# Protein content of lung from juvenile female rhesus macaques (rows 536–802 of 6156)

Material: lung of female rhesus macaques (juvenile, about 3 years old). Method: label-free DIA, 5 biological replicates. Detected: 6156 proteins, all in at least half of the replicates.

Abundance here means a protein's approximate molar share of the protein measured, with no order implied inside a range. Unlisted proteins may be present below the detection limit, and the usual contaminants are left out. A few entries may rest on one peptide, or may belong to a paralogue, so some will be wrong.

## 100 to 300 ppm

| id | protein id | protein name |
| --- | --- | --- |
| A0A1D5Q585 | A0A1D5Q585 |  |
| A0A1D5Q901 | A0A1D5Q901 |  |
| A0A1D5QBY3 | A0A1D5QBY3 |  |
| A0A1D5QD87 | A0A1D5QD87 |  |
| A0A1D5QG31 | A0A1D5QG31 |  |
| A0A1D5QL29 | A0A1D5QL29 |  |
| A0A1D5QMI0 | A0A1D5QMI0 |  |
| A0A1D5QNS3 | A0A1D5QNS3 |  |
| A0A1D5QPJ7 | A0A1D5QPJ7 |  |
| A0A1D5QRL3 | A0A1D5QRL3 |  |
| A0A1D5QT60 | A0A1D5QT60 |  |
| A0A1D5QWL9 | A0A1D5QWL9 |  |
| A0A1D5QZ96 | A0A1D5QZ96 |  |
| A0A1D5R0K1 | A0A1D5R0K1 |  |
| A0A1D5R0S2 | A0A1D5R0S2 |  |
| A0A1D5R456 | A0A1D5R456 |  |
| A0A1D5R9F9 | A0A1D5R9F9 |  |
| A0A1D5RED3 | A0A1D5RED3 |  |
| A0A1D5RFU5 | A0A1D5RFU5 |  |
| A0A1D5RIK8 | A0A1D5RIK8 |  |
| ALDH3B1 | A0A1D5QTX0 | Aldehyde dehydrogenase |
| ALDH9A1 | G7MF77 | 4-trimethylaminobutyraldehyde dehydrogenase |
| AP1G2 | F6XJX7 | AP-1 complex subunit gamma |
| APMAP | G7N355 | Adipocyte plasma membrane-associated protein |
| ARL6IP5 | F7FCU0 | PRA1 family protein |
| ARPC3 | H9F9T9 | Actin-related protein 2/3 complex subunit 3 |
| ATP5MF | A0A1D5Q3R2 | Pentatricopeptide repeat-containing protein 1, mitochondrial |
| C4B | H9YW54 | Complement C4-B preproprotein |
| CALCRL | F6X1C0 | Calcitonin gene-related peptide type 1 receptor |
| CAND1 | H9EMN0 | Cullin associated and neddylation dissociated 1 |
| CCT7 | F7FK98 | T-complex protein 1 subunit eta |
| CD151 | F7BM98 | Tetraspanin |
| CDO1 | F7DU10 | Cysteine dioxygenase |
| CEPT1 | F7HL54 | Choline/ethanolaminephosphotransferase 1 |
| CLIC4 | F6PP70 | Chloride intracellular channel protein |
| CMPK1 | F7DMM9 | UMP-CMP kinase |
| CNN2 | H9FMM8 | Calponin |
| CNN3 | F7G309 | Calponin |
| COL4A4 | F6XE65 | Collagen type IV alpha 4 chain |
| CORO1A | G7NQK0 | Coronin |
| CORO1B | G7NBX7 | Coronin |
| CP | F7GFB4 | Ceruloplasmin |
| CROCC | F7F2G6 | Ciliary rootlet coiled-coil, rootletin |
| DDOST | A0A1D5QM14 | Dolichyl-diphosphooligosaccharide--protein glycosyltransferase 48 kDa subunit |
| DHX9 | F6W5Y4 | ATP-dependent RNA helicase A |
| DLST | F6YI09 | Dihydrolipoyllysine-residue succinyltransferase component of 2-oxoglutarate dehydrogenase complex, mitochondrial |
| DNM2 | F7FLA4 | Dynamin-2 |
| EFEMP1 | G7NA36 | EGF-containing fibulin-like extracellular matrix protein 1 |
| EGK_05014 | G7NB71 | Low molecular weight phosphotyrosine protein phosphatase |
| EGK_09586 | G7NKH4 | Laminin subunit alpha-3 |
| EGK_09989 | G7NMK9 | Far upstream element-binding protein 2 |
| EGK_11536 | G7ML03 | ADP-ribosylation factor |
| EGK_11809 | G7MJ28 | Histidine-rich glycoprotein |
| EGK_12206 | G7MK81 | LIM zinc-binding domain-containing protein |
| EGK_13264 | G7MMT6 | Carbonyl reductase (NADPH) |
| EGK_15643 | G7MSQ8 | Phosphopentomutase |
| EGK_16080 | G7MRY4 | Peptidyl-prolyl cis-trans isomerase |
| EGK_19037 | G7MZJ3 | RPE-spondin |
| EGK_20887 | F6TJH8 | Lysosome-associated membrane glycoprotein 2 |
| EIF5A | A0A1D5Q0G5 | Eukaryotic translation initiation factor 5A |
| ELAVL1 | F7HS28 | ELAV-like protein |
| ELOA | A0A1D5Q6E7 | Large ribosomal subunit protein uL5 |
| EMILIN1 | F7GPS2 | EMILIN-1 |
| EPB41L2 | I0FPW6 | Band 4.1-like protein 2 isoform a |
| EPS8L2 | A0A1D5R0H5 | Epidermal growth factor receptor kinase substrate 8-like protein 2 |
| ESD | H9FR54 | S-formylglutathione hydrolase |
| F6PTJ8 | F6PTJ8 |  |
| F6QN95 | F6QN95 |  |
| F6RVK6 | F6RVK6 |  |
| F6VS17 | F6VS17 |  |
| F6VSH3 | F6VSH3 |  |
| F7B4B7 | F7B4B7 |  |
| F7BKH1 | F7BKH1 |  |
| F7BU07 | F7BU07 |  |
| F7EU16 | F7EU16 |  |
| F7FNK7 | F7FNK7 | 40S ribosomal protein S25 |
| F7G580 | F7G580 |  |
| F7H3X5 | F7H3X5 |  |
| F7H6E9 | F7H6E9 |  |
| F7HJS5 | F7HJS5 |  |
| FKBP1A | F6XMD4 | peptidylprolyl isomerase |
| FLNB | F6YS66 | Filamin B |
| FN1 | H9Z6Z4 | Fibronectin |
| G7NCJ8 | G7NCJ8 |  |
| GALK1 | F7DF76 | Galactokinase |
| GDI1 | F7FLQ1 | Rab GDP dissociation inhibitor |
| GLO1 | F7GRZ9 | Lactoylglutathione lyase |
| GLRX | F7GJV9 | Glutaredoxin-1 |
| GPX3 | A0A1D5QUU6 | Glutathione peroxidase |
| GPX4 | A0A1D5Q3A0 | Glutathione peroxidase |
| GSTA3 | F6WQV2 | Glutathione S-transferase |
| GSTO1 | F6SPY0 | Glutathione S-transferase omega |
| H9EV60 | H9EV60 |  |
| H9EXZ7 | H9EXZ7 |  |
| H9H2M7 | H9H2M7 |  |
| H9H2Z1 | H9H2Z1 |  |
| H9H302 | H9H302 | Immunoglobulin lambda variable 3-9 |
| HADH | F7DIX8 | Hydroxyacyl-coenzyme A dehydrogenase, mitochondrial |
| HDGFL3 | H9FV36 | HDGF like 3 |
| HNRNPH3 | F6Y030 | Heterogeneous nuclear ribonucleoprotein H3 isoform a |
| I2CXJ9 | I2CXJ9 |  |
| KRAS | F6SG80 | small monomeric GTPase |
| LAMA4 | F6PZI2 | Laminin subunit alpha-4 |
| LCN2 | I0FM65 | Neutrophil gelatinase-associated lipocalin |
| LGALS3 | F7ETJ8 | Galectin |
| LIMCH1 | H9FRK1 | LIM and calponin homology domains-containing protein 1 isoform c |
| LMO7 | F7GXG9 | LIM domain 7 |
| LOC696134 | A0A1D5QRZ8 | Uncharacterized protein |
| LOC705178 | F6V7Y3 | Cytochrome b-c1 complex subunit Rieske, mitochondrial |
| LOC706087 | F7HDP3 | 40S ribosomal protein S12 |
| Mamu-A1 | B7SKS8 | MHC class I antigen |
| MPST | F7EJT9 | Sulfurtransferase |
| MYL1 | F7B2B7 | Myosin light chain 1/3, skeletal muscle isoform |
| NACA | A0A1D5QEZ4 | Nascent polypeptide associated complex subunit alpha |
| NDUFA4 | G7MLT0 | Cytochrome c oxidase subunit NDUFA4 |
| NUTF2 | H9EQR2 | Nuclear transport factor 2 |
| PAFAH1B2 | F6WXP0 | Platelet-activating factor acetylhydrolase IB subunit alpha2 |
| PALM2AKAP2 | F7HG45 | PALM2 and AKAP2 fusion |
| PCBD1 | A0A1D5RCE3 | Pterin-4-alpha-carbinolamine dehydratase |
| PGD | F7GIV7 | 6-phosphogluconate dehydrogenase, decarboxylating |
| PGLS | H9FSJ0 | 6-phosphogluconolactonase |
| PLP2 | F6VM49 | Proteolipid protein 2 |
| PML | H9ZA72 | Protein PML |
| PODXL | F7HPD4 | Podocalyxin |
| POR | A0A1D5Q4C0 | NADPH--cytochrome P450 reductase |
| PPL | F6RZ23 | Periplakin |
| PSMA1 | F6XNK5 | Proteasome subunit alpha type |
| PSMA4 | A0A1D5QLV9 | Proteasome subunit alpha type |
| PSTPIP1 | G7MYE5 | Proline-serine-threonine phosphatase-interacting protein 1 |
| PTPA | F7HEH5 | Serine/threonine-protein phosphatase 2A activator |
| PYCR3 | F7GRR3 | Elongation factor 1-delta |
| PYGL | A0A1D5Q293 | Alpha-1,4 glucan phosphorylase |
| RALB | A0A1D5R129 | small monomeric GTPase |
| RBMX | H9FV03 | Heterogeneous nuclear ribonucleoprotein G isoform 1 |
| RPL13 | F7ES75 | 60S ribosomal protein L13 |
| RPL14 | I2CUA4 | Large ribosomal subunit protein eL14 |
| RPL4 | F7C322 | Large ribosomal subunit protein uL4 |
| RPL7 | F7DC09 | Large ribosomal subunit protein uL30 |
| RPL7A | F6ZCN6 | 60S ribosomal protein L7a |
| RPS13 | F6Y9M4 | Small ribosomal subunit protein uS15 |
| RPS14 | F6TVI0 | Small ribosomal subunit protein uS11 |
| RPS2 | A0A1D5QCW5 | Small ribosomal subunit protein uS5 |
| RPS8 | F7DV33 | 40S ribosomal protein S8 |
| S100A9 | F7F8G8 | Protein S100 |
| SCP2 | A0A1D5QEZ7 | Sterol carrier protein 2 |
| SERPINA3 | F6SL79 | Alpha-1-antichymotrypsin |
| SERPINB1 | A0A1D5RIS2 | Leukocyte elastase inhibitor |
| SERPINB8 | H9EWE1 | Serpin B8 isoform a |
| SERPING1 | F7F4G6 | Plasma protease C1 inhibitor |
| SLC9A3R2 | H9F4U9 | Na(+)/H(+) exchange regulatory cofactor NHE-RF2 isoform a |
| SND1 | G7MMA3 | Staphylococcal nuclease domain-containing protein |
| SNRPB | A0A1D5Q2L1 | Small nuclear ribonucleoprotein-associated protein |
| SNRPD3 | F6X983 | Small nuclear ribonucleoprotein Sm D3 |
| SNX3 | F6W8H1 | Sorting nexin-3 |
| SQOR | F6S067 | Sulfide:quinone oxidoreductase, mitochondrial |
| SRP9 | G7MEF6 | Signal recognition particle 9 kDa protein |
| SRSF7 | F7GQT0 | Serine and arginine rich splicing factor 7 |
| STK11 | F7ERL9 | ATP synthase F(1) complex subunit delta, mitochondrial |
| STX7 | F7ATP9 | Syntaxin-7 |
| SUCLG1 | A0A1D5Q7J9 | Succinate--CoA ligase [ADP/GDP-forming] subunit alpha, mitochondrial |
| THBD | F7C9T2 | Thrombomodulin |
| THY1 | F7EW76 | Thy-1 membrane glycoprotein |
| TJP1 | F7F5R3 | Zona occludens protein 1 |
| TMOD3 | F7C5M5 | Tropomodulin-3 |
| TUFM | F7ELD6 | Elongation factor Tu |
| TXNDC17 | A0A1D5RCZ3 | Thioredoxin domain-containing protein 17 |
| UPF2 | F7HDY5 | UPF2 regulator of nonsense mediated mRNA decay |
| VAMP3 | F6YMH2 | Vesicle associated membrane protein 3 |
| VDAC3 | H9EMH4 | Non-selective voltage-gated ion channel VDAC3 |
| VPS35 | A0A1D5QC07 | Vacuolar protein sorting-associated protein 35 |
| YKT6 | F6PLE2 | Synaptobrevin homolog YKT6 |

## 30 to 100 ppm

| gene or accession | accession | protein name |
| --- | --- | --- |
| A0A1D5Q082 | A0A1D5Q082 |  |
| A0A1D5Q0T7 | A0A1D5Q0T7 |  |
| A0A1D5Q2C4 | A0A1D5Q2C4 |  |
| A0A1D5Q3F0 | A0A1D5Q3F0 |  |
| A0A1D5Q4K0 | A0A1D5Q4K0 |  |
| A0A1D5Q5N1 | A0A1D5Q5N1 |  |
| A0A1D5Q9H8 | A0A1D5Q9H8 |  |
| A0A1D5QBE0 | A0A1D5QBE0 |  |
| A0A1D5QCV8 | A0A1D5QCV8 |  |
| A0A1D5QDB6 | A0A1D5QDB6 |  |
| A0A1D5QFN7 | A0A1D5QFN7 |  |
| A0A1D5QMG1 | A0A1D5QMG1 |  |
| A0A1D5QQW6 | A0A1D5QQW6 |  |
| A0A1D5QZS0 | A0A1D5QZS0 |  |
| A0A1D5R1M9 | A0A1D5R1M9 | S-phase kinase-associated protein 1 |
| A0A1D5R708 | A0A1D5R708 |  |
| A0A1D5REY6 | A0A1D5REY6 |  |
| ACAA2 | F6VM61 | 3-ketoacyl-CoA thiolase, mitochondrial |
| ACADVL | F7D0X4 | Very long-chain specific acyl-CoA dehydrogenase, mitochondrial |
| ACO2 | A0A1D5QB91 | Aconitate hydratase, mitochondrial |
| ACTA1 | H9FLM8 | Actin, alpha skeletal muscle |
| ACTR2 | F6VEE0 | Actin-related protein 2 |
| AKR1A1 | G7MGP9 | Aldo-keto reductase family 1 member A1 |
| AP2B1 | H9FQN1 | AP complex subunit beta |
| ATP5PD | F6PTT2 | ATP synthase peripheral stalk subunit d |
| ATP6V1B2 | F7GLJ4 | Vacuolar proton pump subunit B |
| CBR1 | F7D1C5 | Carbonyl reductase (NADPH) |
| CD93 | F7C9U4 | Complement component C1q receptor |
| CEACAM6 | A0A1D5QTR9 | CEA cell adhesion molecule 5 |
| CHIT1 | F7GS24 | Chitotriosidase-1 |
| CNDP1 | F7EW08 | Cytosolic non-specific dipeptidase |
| CORO1C | F6UBA0 | Coronin |
| COX6B1 | Q53CG4 | Cytochrome c oxidase subunit 6B1 |
| CTTN | F6ZBM4 | Src substrate cortactin |
| DAZAP1 | F7DU86 | Cold-inducible RNA-binding protein |
| DBI | A0A1D5QD17 | Acyl-CoA-binding protein |
| DCTN2 | F6UW67 | Dynactin subunit 2 |
| DDAH1 | F7HB67 | Dimethylarginine dimethylaminohydrolase 1 |
| DNPEP | H9Z081 | Aspartyl aminopeptidase |
| DYNLRB1 | F7B1L6 | Dynein light chain roadblock |
| EGK_09508 | G7NK87 | Tubulin beta chain |
| EGK_14307 | G7MN87 | Protein disulfide-isomerase |
| F6SHW5 | F6SHW5 |  |
| F6VZ47 | F6VZ47 |  |
| F6Y7M3 | F6Y7M3 |  |
| F7H566 | F7H566 | Purine nucleoside phosphorylase |
| F7HAK4 | F7HAK4 |  |
| F7HGR3 | F7HGR3 |  |
| FBLN1 | F6PLV7 | Fibulin-1 |
| FUBP1 | A0A1D5QLH1 | Far upstream element-binding protein 1 |
| G6PD | H9ESN5 | Glucose-6-phosphate 1-dehydrogenase |
| G7MS41 | G7MS41 |  |
| GPNMB | F7E7X4 | Transmembrane glycoprotein NMB |
| H9FUK7 | H9FUK7 |  |
| HDGF | H9EWD6 | Heparin binding growth factor |
| ITIH5 | I0FVB3 | Inter-alpha-trypsin inhibitor heavy chain H5 isoform 1 |
| KIAA0100 | A0A1D5Q1M8 | KIAA0100 |
| KIAA0930 | A0A1D5QAU6 | KIAA0930 |
| LANCL1 | A0A1D5QU99 | Glutathione S-transferase LANCL1 |
| LMCD1 | G7MKT4 | LIM and cysteine-rich domains protein 1 |
| LRP1 | H9EMK7 | Prolow-density lipoprotein receptor-related protein 1 |
| LTBP4 | F7H9U1 | Latent-transforming growth factor beta-binding protein 4 |
| MAOB | F7D3H3 | Amine oxidase |
| MAPK8 | F6ZKC0 | Stress-activated protein kinase JNK |
| NDUFS1 | A0A1D5Q8E8 | NADH-ubiquinone oxidoreductase 75 kDa subunit, mitochondrial |
| OGDH | H9FV08 | 2-oxoglutarate dehydrogenase complex component E1 |
| PARVB | F6Y5A6 | Parvin beta |
| PCYOX1 | F7HQU2 | Prenylcysteine oxidase 1 |
| PDLIM5 | A0A1D5R093 | PDZ and LIM domain 5 |
| PEPD | G7NLG9 | Xaa-Pro dipeptidase |
| PGM1 | F7G9Y1 | Phosphoglucomutase 1 |
| PPA1 | H9EP38 | Inorganic pyrophosphatase |
| RAB2A | H9EMC7 | small monomeric GTPase |
| RAD23B | H9YX93 | UV excision repair protein RAD23 |
| RPL27 | F7GZ82 | 60S ribosomal protein L27 |
| RPL38 | G7NGL5 | Large ribosomal subunit protein eL38 |
| RPS19 | F6YVX1 | Small ribosomal subunit protein eS19 |
| SEPTIN9 | G7NGZ3 | Septin 9 |
| SERPINH1 | F7D5P2 | Serpin H1 |
| SFXN3 | A0A1D5REG7 | Sidoreflexin |
| SLC44A2 | F6RT54 | Choline transporter-like protein |
| SNX1 | F6QIL5 | Sorting nexin-1 |
| SRSF6 | H9FYE8 | Serine and arginine rich splicing factor 6 |
| SSB | H9FYW7 | La ribonucleoprotein |
| SUSD2 | H9H481 | Sushi domain containing 2 |
| TCP1 | F6T4X7 | T-complex protein 1 subunit alpha |
| TMT1A | F6X1K2 | Thiol methyltransferase 1A |
| TNXB | A0A1D5R8K4 | Tenascin XB |
| TRIM72 | F6T5U5 | RNA-binding protein FUS |
| TROVE2 | G7MF11 | RNA-binding protein RO60 |
| U2AF2 | F6RZR0 | Splicing factor U2AF subunit |
| UQCRC2 | F6QWF3 | Ubiquinol-cytochrome c reductase core protein II |
| USMG5 | F7FIY7 | Up-regulated during skeletal muscle growth protein 5 |
| VPS26A | H9EPD6 | VPS26, retromer complex component A |
| VTN | F6SSW9 | Vitronectin |
| VWF | A0A1D5R0L5 | von Willebrand factor |